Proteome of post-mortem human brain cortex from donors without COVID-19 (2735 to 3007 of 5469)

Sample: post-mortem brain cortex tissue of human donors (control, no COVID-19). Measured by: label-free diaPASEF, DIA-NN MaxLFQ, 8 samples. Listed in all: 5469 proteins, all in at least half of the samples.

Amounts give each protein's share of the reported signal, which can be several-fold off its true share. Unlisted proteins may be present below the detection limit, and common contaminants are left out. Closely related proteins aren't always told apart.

2735. PLCL2, Inactive phospholipase C-like protein 2 [Q9UPR0]: 40 ppm
2736. TSG101, Tumor susceptibility gene 101 protein [Q99816]: 40 ppm
2737. NTNG2, Netrin-G2 [Q96CW9]: 40 ppm, seen in 6 of 8
2738. TBC1D9B, TBC1 domain family member 9B [Q66K14]: 40 ppm
2739. FAH, Fumarylacetoacetase [P16930]: 40 ppm
2740. SNX2, Sorting nexin-2 [O60749]: 40 ppm
2741. ATG2B, Autophagy-related protein 2 homolog B [Q96BY7]: 40 ppm
2742. SLC17A6, Vesicular glutamate transporter 2 [Q9P2U8]: 39 ppm, seen in 7 of 8
2743. TMED2, Transmembrane emp24 domain-containing protein 2 [Q15363]: 39 ppm
2744. PEAK1, Inactive tyrosine-protein kinase PEAK1 [Q9H792]: 39 ppm
2745. TAB1, TGF-beta-activated kinase 1 and MAP3K7-binding protein 1 [Q15750]: 39 ppm
2746. INTS6L, Integrator complex subunit 6-like [Q5JSJ4]: 39 ppm
2747. ACOT8, Acyl-coenzyme A thioesterase 8 [O14734]: 39 ppm
2748. MPP1, 55 kDa erythrocyte membrane protein [Q00013]: 39 ppm
2749. TOMM5, Mitochondrial import receptor subunit TOM5 homolog [Q8N4H5]: 39 ppm
2750. SYT2, Synaptotagmin-2 [Q8N9I0]: 39 ppm
2751. SURF1, Surfeit locus protein 1 [Q15526]: 39 ppm
2752. MAPK8IP3, C-Jun-amino-terminal kinase-interacting protein 3 [Q9UPT6]: 39 ppm
2753. YES1, Tyrosine-protein kinase Yes [P07947]: 39 ppm
2754. DHRS4, Dehydrogenase/reductase SDR family member 4 [Q9BTZ2]: 39 ppm
2755. TCERG1, Transcription elongation regulator 1 [O14776]: 39 ppm
2756. STT3B, Dolichyl-diphosphooligosaccharide--protein glycosyltransferase subunit STT3B [Q8TCJ2]: 39 ppm
2757. PPM1F, Protein phosphatase 1F [P49593]: 39 ppm
2758. CDH4, Cadherin-4 [P55283]: 39 ppm, seen in 7 of 8
2759. ALOX5AP, Arachidonate 5-lipoxygenase-activating protein [P20292]: 39 ppm, seen in 6 of 8
2760. AGPAT5, 1-acyl-sn-glycerol-3-phosphate acyltransferase epsilon [Q9NUQ2]: 39 ppm
2761. ITIH2, Inter-alpha-trypsin inhibitor heavy chain H2 [P19823]: 39 ppm, seen in 7 of 8
2762. SYNM, Synemin [O15061]: 39 ppm
2763. TRIO, Triple functional domain protein [O75962]: 39 ppm
2764. CDV3, Protein CDV3 homolog [Q9UKY7]: 39 ppm
2765. BPGM, Bisphosphoglycerate mutase [P07738]: 39 ppm
2766. FCSK, L-fucose kinase [Q8N0W3]: 39 ppm
2767. AGFG1, Arf-GAP domain and FG repeat-containing protein 1 [P52594]: 39 ppm
2768. INPP5K, Inositol polyphosphate 5-phosphatase K [Q9BT40]: 39 ppm
2769. RFTN1, Raftlin [Q14699]: 39 ppm
2770. LSM4, U6 snRNA-associated Sm-like protein LSm4 [Q9Y4Z0]: 39 ppm
2771. IBA57, Iron-sulfur cluster assembly factor IBA57, mitochondrial [Q5T440]: 39 ppm
2772. MAN2C1, Alpha-mannosidase 2C1 [Q9NTJ4]: 39 ppm
2773. UBQLN2, Ubiquilin-2 [Q9UHD9]: 39 ppm
2774. HNRNPH1, Heterogeneous nuclear ribonucleoprotein H [P31943]: 39 ppm
2775. TBCK, TBC domain-containing protein kinase-like protein [Q8TEA7]: 39 ppm
2776. LNPEP, Leucyl-cystinyl aminopeptidase [Q9UIQ6]: 39 ppm
2777. C6orf136, Uncharacterized protein C6orf136 [Q5SQH8]: 39 ppm
2778. PI4K2A, Phosphatidylinositol 4-kinase type 2-alpha [Q9BTU6]: 39 ppm
2779. ELMO1, Engulfment and cell motility protein 1 [Q92556]: 39 ppm
2780. PPP3CC, Serine/threonine-protein phosphatase 2B catalytic subunit gamma isoform [P48454]: 39 ppm
2781. ALPL, Alkaline phosphatase, tissue-nonspecific isozyme [P05186]: 38 ppm
2782. SDHC, Succinate dehydrogenase cytochrome b560 subunit, mitochondrial [Q99643]: 38 ppm
2783. VPS25, Vacuolar protein-sorting-associated protein 25 [Q9BRG1]: 38 ppm
2784. MRPS28, Small ribosomal subunit protein bS1m [Q9Y2Q9]: 38 ppm
2785. WASF2, Actin-binding protein WASF2 [Q9Y6W5]: 38 ppm
2786. UPF1, Regulator of nonsense transcripts 1 [Q92900]: 38 ppm
2787. TRMT10C, tRNA methyltransferase 10 homolog C [Q7L0Y3]: 38 ppm
2788. ARHGAP35, Rho GTPase-activating protein 35 [Q9NRY4]: 38 ppm
2789. ILK, Scaffold protein ILK [Q13418]: 38 ppm
2790. DCUN1D5, DCN1-like protein 5 [Q9BTE7]: 38 ppm
2791. ITIH4, Inter-alpha-trypsin inhibitor heavy chain H4 [Q14624]: 38 ppm
2792. TRIM9, E3 ubiquitin-protein ligase TRIM9 [Q9C026]: 38 ppm
2793. CCDC47, PAT complex subunit CCDC47 [Q96A33]: 38 ppm
2794. FTO, Alpha-ketoglutarate-dependent dioxygenase FTO [Q9C0B1]: 38 ppm
2795. FAM171A2, Protein FAM171A2 [A8MVW0]: 38 ppm, seen in 7 of 8
2796. DAAM1, Disheveled-associated activator of morphogenesis 1 [Q9Y4D1]: 38 ppm
2797. FUCA1, Tissue alpha-L-fucosidase [P04066]: 38 ppm
2798. EARS2, Nondiscriminating glutamyl-tRNA synthetase EARS2, mitochondrial [Q5JPH6]: 38 ppm
2799. COMMD10, COMM domain-containing protein 10 [Q9Y6G5]: 38 ppm
2800. BCAM, Basal cell adhesion molecule [P50895]: 38 ppm
2801. AMDHD2, N-acetylglucosamine-6-phosphate deacetylase [Q9Y303]: 38 ppm
2802. PUF60, Poly(U)-binding-splicing factor PUF60 [Q9UHX1]: 38 ppm
2803. SLC25A10, Mitochondrial dicarboxylate carrier [Q9UBX3]: 38 ppm
2804. OGFR, Opioid growth factor receptor [Q9NZT2]: 38 ppm
2805. NECTIN2, Nectin-2 [Q92692]: 38 ppm
2806. HERC4, Probable E3 ubiquitin-protein ligase HERC4 [Q5GLZ8]: 38 ppm
2807. LAMA5, Laminin subunit alpha-5 [O15230]: 38 ppm
2808. KIF3B, Kinesin-like protein KIF3B [O15066]: 38 ppm
2809. CAMK1, Calcium/calmodulin-dependent protein kinase type 1 [Q14012]: 38 ppm
2810. ST13, Hsc70-interacting protein [P50502]: 38 ppm
2811. GAK, Cyclin-G-associated kinase [O14976]: 38 ppm
2812. ASPHD2, Aspartate beta-hydroxylase domain-containing protein 2 [Q6ICH7]: 38 ppm, seen in 7 of 8
2813. MXRA7, Matrix-remodeling-associated protein 7 [P84157]: 38 ppm
2814. GABRB3, Gamma-aminobutyric acid receptor subunit beta-3 [P28472]: 38 ppm, seen in 7 of 8
2815. ARL1, ADP-ribosylation factor-like protein 1 [P40616]: 38 ppm
2816. MRPL43, Large ribosomal subunit protein mL43 [Q8N983]: 37 ppm
2817. STX6, Syntaxin-6 [O43752]: 37 ppm
2818. AJM1, Apical junction component 1 homolog [C9J069]: 37 ppm
2819. MAP3K5, Mitogen-activated protein kinase kinase kinase 5 [Q99683]: 37 ppm
2820. SRC, Proto-oncogene tyrosine-protein kinase Src [P12931]: 37 ppm
2821. GPR158, Metabotropic glycine receptor [Q5T848]: 37 ppm
2822. ZER1, Protein zer-1 homolog [Q7Z7L7]: 37 ppm
2823. DAPK3, Death-associated protein kinase 3 [O43293]: 37 ppm
2824. MYG1, MYG1 exonuclease [Q9HB07]: 37 ppm
2825. SCP2, Sterol carrier protein 2 [P22307]: 37 ppm
2826. NSDHL, Sterol-4-alpha-carboxylate 3-dehydrogenase, decarboxylating [Q15738]: 37 ppm
2827. MSRB2, Methionine-R-sulfoxide reductase B2, mitochondrial [Q9Y3D2]: 37 ppm
2828. EMC1, ER membrane protein complex subunit 1 [Q8N766]: 37 ppm
2829. MESD, LRP chaperone MESD [Q14696]: 37 ppm
2830. UBE2Z, Ubiquitin-conjugating enzyme E2 Z [Q9H832]: 37 ppm
2831. SCLY, Selenocysteine lyase [Q96I15]: 37 ppm
2832. MAPK8/MAPK10, Mitogen-activated protein kinase 8 [P45983]: 37 ppm
2833. NAAA, N-acylethanolamine-hydrolyzing acid amidase [Q02083]: 37 ppm
2834. PLTP, Phospholipid transfer protein [P55058]: 37 ppm
2835. WASHC4, WASH complex subunit 4 [Q2M389]: 37 ppm
2836. VWA8, von Willebrand factor A domain-containing protein 8 [A3KMH1]: 37 ppm
2837. ABCA2, ATP-binding cassette sub-family A member 2 [Q9BZC7]: 37 ppm
2838. FCGR1A, High affinity immunoglobulin gamma Fc receptor I [P12314]: 37 ppm
2839. COPG1, Coatomer subunit gamma-1 [Q9Y678]: 37 ppm
2840. OSTF1, Osteoclast-stimulating factor 1 [Q92882]: 37 ppm
2841. PTPRN, Receptor-type tyrosine-protein phosphatase-like N [Q16849]: 37 ppm
2842. ENPP2, Autotaxin [Q13822]: 37 ppm
2843. VPS50, Syndetin [Q96JG6]: 37 ppm
2844. CACNA1E, Voltage-dependent R-type calcium channel subunit alpha-1E [Q15878]: 37 ppm, seen in 7 of 8
2845. AGT, Angiotensinogen [P01019]: 37 ppm
2846. USP11, Ubiquitin carboxyl-terminal hydrolase 11 [P51784]: 37 ppm
2847. WDR54, WD repeat-containing protein 54 [Q9H977]: 37 ppm
2848. SCFD1, Sec1 family domain-containing protein 1 [Q8WVM8]: 37 ppm
2849. TPD52L1, Tumor protein D53 [Q16890]: 37 ppm
2850. GBE1, 1,4-alpha-glucan-branching enzyme [Q04446]: 37 ppm
2851. KIAA1549L, UPF0606 protein KIAA1549L [Q6ZVL6]: 37 ppm
2852. SCG5, Neuroendocrine protein 7B2 [P05408]: 37 ppm, seen in 7 of 8
2853. BUB3, Mitotic checkpoint protein BUB3 [O43684]: 37 ppm
2854. SLC7A5, Large neutral amino acids transporter small subunit 1 [Q01650]: 37 ppm
2855. NELFB, Negative elongation factor B [Q8WX92]: 37 ppm, seen in 7 of 8
2856. NOP56, Nucleolar protein 56 [O00567]: 37 ppm
2857. ACSF3, Malonate--CoA ligase ACSF3, mitochondrial [Q4G176]: 37 ppm
2858. PFDN5, Prefoldin subunit 5 [Q99471]: 37 ppm
2859. PKP4, Plakophilin-4 [Q99569]: 37 ppm
2860. MRPL39, Large ribosomal subunit protein mL39 [Q9NYK5]: 37 ppm
2861. FAM98B, Protein FAM98B [Q52LJ0]: 37 ppm
2862. HSD17B11, Estradiol 17-beta-dehydrogenase 11 [Q8NBQ5]: 37 ppm
2863. NLRC3, NLR family CARD domain-containing protein 3 [Q7RTR2]: 37 ppm
2864. WDR91, WD repeat-containing protein 91 [A4D1P6]: 37 ppm
2865. RNPS1, RNA-binding protein with serine-rich domain 1 [Q15287]: 37 ppm
2866. AP3M1, AP-3 complex subunit mu-1 [Q9Y2T2]: 37 ppm
2867. APPL2, DCC-interacting protein 13-beta [Q8NEU8]: 37 ppm
2868. VCPIP1, Deubiquitinating protein VCPIP1 [Q96JH7]: 36 ppm
2869. S100A16, Protein S100-A16 [Q96FQ6]: 36 ppm
2870. TBC1D5, TBC1 domain family member 5 [Q92609]: 36 ppm, seen in 7 of 8
2871. F13A1, Coagulation factor XIII A chain [P00488]: 36 ppm
2872. PSMB8, Proteasome subunit beta type-8 [P28062]: 36 ppm
2873. WDR17, WD repeat-containing protein 17 [Q8IZU2]: 36 ppm
2874. SAP18, Histone deacetylase complex subunit SAP18 [O00422]: 36 ppm
2875. TGFBRAP1, Transforming growth factor-beta receptor-associated protein 1 [Q8WUH2]: 36 ppm
2876. NPC1, NPC intracellular cholesterol transporter 1 [O15118]: 36 ppm
2877. COMMD5, COMM domain-containing protein 5 [Q9GZQ3]: 36 ppm
2878. ACSS3, Acyl-CoA synthetase short-chain family member 3, mitochondrial [Q9H6R3]: 36 ppm
2879. BRINP1, BMP/retinoic acid-inducible neural-specific protein 1 [O60477]: 36 ppm
2880. KCNIP4, Kv channel-interacting protein 4 [Q6PIL6]: 36 ppm, seen in 7 of 8
2881. NGEF, Ephexin-1 [Q8N5V2]: 36 ppm, seen in 7 of 8
2882. SEC61A1, Protein transport protein Sec61 subunit alpha isoform 1 [P61619]: 36 ppm
2883. OSCP1, Protein OSCP1 [Q8WVF1]: 36 ppm
2884. NMRAL1, NmrA-like family domain-containing protein 1 [Q9HBL8]: 36 ppm, seen in 7 of 8
2885. PISD, Phosphatidylserine decarboxylase proenzyme, mitochondrial [Q9UG56]: 36 ppm
2886. MGST1, Microsomal glutathione S-transferase 1 [P10620]: 36 ppm
2887. HNMT, Histamine N-methyltransferase [P50135]: 36 ppm
2888. PRTN3, Myeloblastin [P24158]: 36 ppm, seen in 7 of 8
2889. TOMM34, Mitochondrial import receptor subunit TOM34 [Q15785]: 36 ppm
2890. NDUFAF5, Arginine-hydroxylase NDUFAF5, mitochondrial [Q5TEU4]: 36 ppm
2891. SMYD3, Histone-lysine N-methyltransferase SMYD3 [Q9H7B4]: 36 ppm
2892. TIMM10B, Mitochondrial import inner membrane translocase subunit Tim10 B [Q9Y5J6]: 36 ppm
2893. TCP11L1, T-complex protein 11-like protein 1 [Q9NUJ3]: 36 ppm
2894. CLIP1, CAP-Gly domain-containing linker protein 1 [P30622]: 36 ppm
2895. PTPRS, Receptor-type tyrosine-protein phosphatase S [Q13332]: 36 ppm
2896. CHGB, Secretogranin-1 [P05060]: 36 ppm
2897. CHMP3, Charged multivesicular body protein 3 [Q9Y3E7]: 36 ppm
2898. RASA1, Ras GTPase-activating protein 1 [P20936]: 36 ppm
2899. PML, Protein PML [P29590]: 36 ppm, seen in 7 of 8
2900. RASGRF1, Ras-specific guanine nucleotide-releasing factor 1 [Q13972]: 36 ppm
2901. MICU3, Calcium uptake protein 3, mitochondrial [Q86XE3]: 36 ppm
2902. CBARP, Voltage-dependent calcium channel beta subunit-associated regulatory protein [Q8N350]: 36 ppm
2903. NRBF2, Nuclear receptor-binding factor 2 [Q96F24]: 36 ppm
2904. SORBS1, Sorbin and SH3 domain-containing protein 1 [Q9BX66]: 36 ppm
2905. RMND1, Required for meiotic nuclear division protein 1 homolog [Q9NWS8]: 36 ppm
2906. PDPK1, 3-phosphoinositide-dependent protein kinase 1 [O15530]: 36 ppm
2907. BORCS7, BLOC-1-related complex subunit 7 [Q96B45]: 36 ppm
2908. CLCN3, H(+)/Cl(-) exchange transporter 3 [P51790]: 36 ppm
2909. LTF, Lactotransferrin [P02788]: 36 ppm
2910. TRIM28, Transcription intermediary factor 1-beta [Q13263]: 36 ppm
2911. CDC42EP1, Cdc42 effector protein 1 [Q00587]: 36 ppm, seen in 7 of 8
2912. VPS33B, Vacuolar protein sorting-associated protein 33B [Q9H267]: 36 ppm
2913. SKIC2, Superkiller complex protein 2 [Q15477]: 36 ppm
2914. TMEM245, Transmembrane protein 245 [Q9H330]: 35 ppm, seen in 7 of 8
2915. CLDND1, Claudin domain-containing protein 1 [Q9NY35]: 35 ppm
2916. SMC1A, Structural maintenance of chromosomes protein 1A [Q14683]: 35 ppm
2917. SNX32, Sorting nexin-32 [Q86XE0]: 35 ppm, seen in 7 of 8
2918. SPRYD4, SPRY domain-containing protein 4 [Q8WW59]: 35 ppm
2919. GGPS1, Geranylgeranyl pyrophosphate synthase [O95749]: 35 ppm
2920. MAP7D1, MAP7 domain-containing protein 1 [Q3KQU3]: 35 ppm
2921. MOXD1, DBH-like monooxygenase protein 1 [Q6UVY6]: 35 ppm
2922. CLMN, Calmin [Q96JQ2]: 35 ppm
2923. LAMA2, Laminin subunit alpha-2 [P24043]: 35 ppm
2924. S100A11, Protein S100-A11 [P31949]: 35 ppm
2925. LRG1, Leucine-rich alpha-2-glycoprotein [P02750]: 35 ppm, seen in 7 of 8
2926. POMGNT2, Protein O-linked-mannose beta-1,4-N-acetylglucosaminyltransferase 2 [Q8NAT1]: 35 ppm
2927. JPT1, Jupiter microtubule associated homolog 1 [Q9UK76]: 35 ppm
2928. TBC1D25, TBC1 domain family member 25 [Q3MII6]: 35 ppm
2929. CUTC, Copper homeostasis protein cutC homolog [Q9NTM9]: 35 ppm
2930. NDUFAF2, NADH dehydrogenase [ubiquinone] 1 alpha subcomplex assembly factor 2 [Q8N183]: 35 ppm
2931. ORM2, Alpha-1-acid glycoprotein 2 [P19652]: 35 ppm
2932. ASTN1, Astrotactin-1 [O14525]: 35 ppm
2933. ARHGEF11, Rho guanine nucleotide exchange factor 11 [O15085]: 35 ppm
2934. ADCYAP1R1, Pituitary adenylate cyclase-activating polypeptide type I receptor [P41586]: 35 ppm
2935. NKIRAS1, NF-kappa-B inhibitor-interacting Ras-like protein 1 [Q9NYS0]: 35 ppm, seen in 7 of 8
2936. LMNB1, Lamin-B1 [P20700]: 35 ppm
2937. USP8, Ubiquitin carboxyl-terminal hydrolase 8 [P40818]: 35 ppm
2938. TIAM2, Rho guanine nucleotide exchange factor TIAM2 [Q8IVF5]: 35 ppm
2939. PRKAB2, 5'-AMP-activated protein kinase subunit beta-2 [O43741]: 35 ppm
2940. SERPINF1, Pigment epithelium-derived factor [P36955]: 35 ppm
2941. EPM2AIP1, EPM2A-interacting protein 1 [Q7L775]: 35 ppm
2942. SRSF9, Serine/arginine-rich splicing factor 9 [Q13242]: 35 ppm
2943. RPA1, Replication protein A 70 kDa DNA-binding subunit [P27694]: 35 ppm
2944. MAPK9, Mitogen-activated protein kinase 9 [P45984]: 35 ppm
2945. RP2, Protein XRP2 [O75695]: 35 ppm
2946. PLXNA2, Plexin-A2 [O75051]: 35 ppm
2947. RAE1, mRNA export factor RAE1 [P78406]: 35 ppm
2948. SPIRE1, Protein spire homolog 1 [Q08AE8]: 35 ppm
2949. VPS11, Vacuolar protein sorting-associated protein 11 homolog [Q9H270]: 35 ppm, seen in 7 of 8
2950. FNBP1, Formin-binding protein 1 [Q96RU3]: 35 ppm
2951. TMEM94, Transmembrane protein 94 [Q12767]: 35 ppm
2952. EIF5B, Eukaryotic translation initiation factor 5B [O60841]: 35 ppm
2953. NRBP2, Nuclear receptor-binding protein 2 [Q9NSY0]: 35 ppm
2954. GLIPR2, Golgi-associated plant pathogenesis-related protein 1 [Q9H4G4]: 35 ppm
2955. MOCS2, Molybdopterin synthase catalytic subunit [O96007]: 35 ppm
2956. KYAT1, Kynurenine--oxoglutarate transaminase 1 [Q16773]: 35 ppm
2957. MRPS2, Small ribosomal subunit protein uS2m [Q9Y399]: 35 ppm
2958. MARK1, Serine/threonine-protein kinase MARK1 [Q9P0L2]: 35 ppm
2959. GDPGP1, GDP-D-glucose phosphorylase 1 [Q6ZNW5]: 35 ppm
2960. RTN4IP1, NAD(P)H oxidoreductase RTN4IP1, mitochondrial [Q8WWV3]: 35 ppm
2961. LMAN2L, VIP36-like protein [Q9H0V9]: 35 ppm
2962. GRM7, Metabotropic glutamate receptor 7 [Q14831]: 35 ppm, seen in 7 of 8
2963. SNX18, Sorting nexin-18 [Q96RF0]: 35 ppm, seen in 7 of 8
2964. ABCB8, Mitochondrial potassium channel ATP-binding subunit [Q9NUT2]: 35 ppm
2965. RBM17, Splicing factor 45 [Q96I25]: 35 ppm, seen in 7 of 8
2966. BAG3, BAG family molecular chaperone regulator 3 [O95817]: 35 ppm
2967. EPN2, Epsin-2 [O95208]: 35 ppm
2968. RNF40, E3 ubiquitin-protein ligase BRE1B [O75150]: 35 ppm, seen in 7 of 8
2969. NOVA1, RNA-binding protein Nova-1 [P51513]: 35 ppm
2970. TENM2, Teneurin-2 [Q9NT68]: 35 ppm, seen in 7 of 8
2971. HABP4, Intracellular hyaluronan-binding protein 4 [Q5JVS0]: 35 ppm
2972. NRXN2, Neurexin-2 [Q9P2S2]: 35 ppm
2973. GALT, Galactose-1-phosphate uridylyltransferase [P07902]: 34 ppm
2974. ANO6, Anoctamin-6 [Q4KMQ2]: 34 ppm
2975. CELF4, CUGBP Elav-like family member 4 [Q9BZC1]: 34 ppm, seen in 7 of 8
2976. NAPRT, Nicotinate phosphoribosyltransferase [Q6XQN6]: 34 ppm
2977. PTPRG, Receptor-type tyrosine-protein phosphatase gamma [P23470]: 34 ppm
2978. RRAS2, Ras-related protein R-Ras2 [P62070]: 34 ppm
2979. GSTT2/GSTT2B, Glutathione S-transferase theta-2 [P0CG29]: 34 ppm
2980. RPS27L, Ribosomal protein eS27-like [Q71UM5]: 34 ppm
2981. GFOD1, Glucose-fructose oxidoreductase domain-containing protein 1 [Q9NXC2]: 34 ppm
2982. U2AF1, Splicing factor U2AF 35 kDa subunit [Q01081]: 34 ppm
2983. CCDC177, Coiled-coil domain-containing protein 177 [Q9NQR7]: 34 ppm, seen in 7 of 8
2984. PPP1R12A, Protein phosphatase 1 regulatory subunit 12A [O14974]: 34 ppm
2985. COMMD3, COMM domain-containing protein 3 [Q9UBI1]: 34 ppm
2986. NIBAN2, Protein Niban 2 [Q96TA1]: 34 ppm
2987. ASNS, Asparagine synthetase [glutamine-hydrolyzing] [P08243]: 34 ppm
2988. NEMF, Ribosome quality control complex subunit NEMF [O60524]: 34 ppm
2989. RBFOX2/RBFOX1, RNA binding protein fox-1 homolog 2 [O43251]: 34 ppm
2990. BCAT1, Branched-chain-amino-acid aminotransferase, cytosolic [P54687]: 34 ppm
2991. FCGBP, IgGFc-binding protein [Q9Y6R7]: 34 ppm
2992. KSR1, Kinase suppressor of Ras 1 [Q8IVT5]: 34 ppm
2993. CYTH2, Cytohesin-2 [Q99418]: 34 ppm
2994. DCAKD, Dephospho-CoA kinase domain-containing protein [Q8WVC6]: 34 ppm
2995. CRBN, Protein cereblon [Q96SW2]: 34 ppm, seen in 7 of 8
2996. SNRNP200, U5 small nuclear ribonucleoprotein 200 kDa helicase [O75643]: 34 ppm
2997. CDK18, Cyclin-dependent kinase 18 [Q07002]: 34 ppm
2998. SERPINI1, Neuroserpin [Q99574]: 34 ppm
2999. CNDP1, Beta-Ala-His dipeptidase [Q96KN2]: 34 ppm
3000. BLOC1S2, Biogenesis of lysosome-related organelles complex 1 subunit 2 [Q6QNY1]: 34 ppm
3001. AMBP, Protein AMBP [P02760]: 34 ppm, seen in 7 of 8
3002. GLRX, Glutaredoxin-1 [P35754]: 34 ppm
3003. NT5DC1, 5'-nucleotidase domain-containing protein 1 [Q5TFE4]: 34 ppm
3004. UBLCP1, Ubiquitin-like domain-containing CTD phosphatase 1 [Q8WVY7]: 34 ppm
3005. NAPEPLD, N-acyl-phosphatidylethanolamine-hydrolyzing phospholipase D [Q6IQ20]: 34 ppm
3006. FUNDC2, FUN14 domain-containing protein 2 [Q9BWH2]: 34 ppm
3007. EIF2S2, Eukaryotic translation initiation factor 2 subunit 2 [P20042]: 34 ppm